MAN2C1, Mannosidase alpha class 2C member 1 in Chlorocebus sabaeus [A0A0D9RPH9]

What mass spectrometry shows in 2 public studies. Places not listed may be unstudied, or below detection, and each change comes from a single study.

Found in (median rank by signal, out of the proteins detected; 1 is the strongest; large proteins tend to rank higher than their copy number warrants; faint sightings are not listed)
- Vero E6 cells — rank 2400 of 4000 (1 study)
- Vero E6 cells (Chlorocebus sabaeus with Severe acute respiratory syndrome coronavirus 2) — rank 2700 of 4300 (1 study)
- COS-7 cells — rank 5400 of 7900 (1 study)